**Primary metabolites in leaves of wild-type Arabidopsis thaliana Col-0**

Leaves were sampled from Columbia (Col-0) Arabidopsis thaliana plants grown hydroponically under a 16-hour photoperiod at 21 °C, four and a half weeks after sowing. Metabolites were extracted from frozen tissue with methanol, chloroform and water and measured by gas chromatography time-of-flight mass spectrometry.

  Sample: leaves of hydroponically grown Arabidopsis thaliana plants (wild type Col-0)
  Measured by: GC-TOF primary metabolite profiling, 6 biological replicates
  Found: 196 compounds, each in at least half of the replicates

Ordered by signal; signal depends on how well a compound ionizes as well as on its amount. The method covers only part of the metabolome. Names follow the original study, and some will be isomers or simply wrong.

  Fumaric acid
  Ethanolamine
  Galactinol
  Citric acid
  Glycerol 3-galactoside
  Glycerol
  Fructose
  myo-Inositol
  Malic acid
  Serine
  Pyroglutamic acid
  4-Aminobutyric acid
  Glucose
  Alanine
  Palmitic acid
  Aspartic acid
  Threonine
  beta-Sitosterol
  Glyceric acid
  Phytol
  Valine
  Leucine
  Adenosine
  Dehydroascorbic acid
  Ribose
  Proline
  Shikimic acid
  Isoleucine
  2-Pyrrolidinone
  Linolenic acid
  Methionine sulfoxide
  Glucose 1-phosphate
  Maltose
  Fucose
  Succinic acid
  Glucoheptulose
  Threonic acid
  Spermidine
  Glutamic acid
  Xylose
  Pelargonic acid
  6-Deoxyglucose
  Erythritol
  1-Methylgalactose
  Tyramine
  Glutamine
  Erythronic acid
  Tyrosine
  Phenylalanine
  Glycine
  Raffinose
  Xylonic acid
  Pyrophosphate
  Lyxitol
  Isocitric acid
  Nicotinic acid
  Ribitol
  Maleic acid
  Adenine
  Heptadecanoic acid
  Lauric acid
  Putrescine
  MG 18:1
  Sinapic acid
  Linoleic acid
  Citramalic acid
  Isoribose
  Pentitol
  Mannosylglycerate
  Phosphate
  Isothreonic acid
  Urea
  Isomaltose
  Sucrose
  Dihydroxyacetone
  Xylulose
  Uridine
  2-Oxoadipic acid
  3-Aminopiperidine-2,6-dione
  Erythronic acid lactone
  Lactic acid
  Gluconic acid lactone
  Aconitic acid
  Allantoic acid
  Pentose
  Sorbitol
  Ornithine
  Trehalose
  2-Oxoglutaric acid
  Oleic acid
  Myristic acid
  Citrulline
  beta-Alanine
  Gentiobiose
  Tagatose
  3-Hydroxypropionic acid
  Glycolic acid
  Asparagine
  Lactobionic acid
  Methionine
  N-Methylethanolamine
  Galactonic acid
  Lysine
  Spermine
  1,2,4-Benzenetriol
  Cadaverine
  Tetracosane
  2-Hydroxyvaleric acid
  Linoleic acid methyl ester
  MG 18:0
  cis-Sinapic acid
  Tryptophan
  Cholesterol
  Arabitol
  alpha-Tocopherol
  Lactitol
  Methyl galactoside
  4-Hydroxybenzoic acid
  MG 16:0
  Palmitoleic acid
  Adipic acid
  1,3-Diaminopropane
  Hydroquinone
  Lignoceric acid
  Lactose
  3-Cyanoalanine
  Pseudouridine
  Nicotinamide
  Uracil
  Uric acid
  Guanine
  Gluconic acid
  Glucuronic acid
  Melibiose
  2,3-Dihydroxypyridine
  Ascorbic acid
  Erythrose
  Phenylethylamine
  Xylonolactone
  Ribose 5-phosphate
  Homoglutamine
  Azelaic acid
  2-Hydroxyglutaric acid
  2,5-Dihydroxypyrazine
  Salicylic acid
  Hypoxanthine
  Glycerol 2-phosphate
  Guanosine
  N-Acetylgalactosamine
  Pipecolic acid
  2-Ketoisocaproic acid
  4-Hydroxybutyric acid
  Ribonic acid
  Glycerol 3-phosphate
  Aminomalonic acid
  Hexacosanoic acid
  Homoserine
  Picolinic acid
  Homocystine
  3-Hydroxy-3-methylglutaric acid
  Mucic acid
  Biuret
  Dihydroxymalonic acid
  3,4-Dihydroxybenzoic acid
  O-Acetylserine
  Thymidine
  UDP-N-acetylglucosamine
  Glucose 6-phosphate
  Fructose 6-phosphate
  Galacturonic acid
  Gly-Pro
  Glutaric acid
  Hypotaurine
  3-Aminoisobutyric acid
  Isoleucyl-isoleucine
  Glycyl-Tyrosine
  Ferulic acid
  Triacontanol
  Inositol 4-phosphate
  5'-Methylthioadenosine
  Gamma-tocopherol
  4-Aminobenzoic acid
  Methylmaleic acid
  2,3-Dihydroxybutanoic acid
  Stigmasterol
  Cytidine
  Tyrosol
  Glucaric acid
  Nicotianamine
  2-Aminoadipic acid
  Scopoletin
  Coniferin
  Phosphoethanolamine
  Galactose 6-phosphate
  Malonic acid
  Agmatine

Fumaric acid leads the list, in line with Arabidopsis leaves storing large amounts of fumarate as a photosynthetic carbon reserve. Galactinol, glycerol 3-galactoside and myo-inositol also rank high. Intensities are peak heights of selected ions, so comparisons across different compounds are approximate.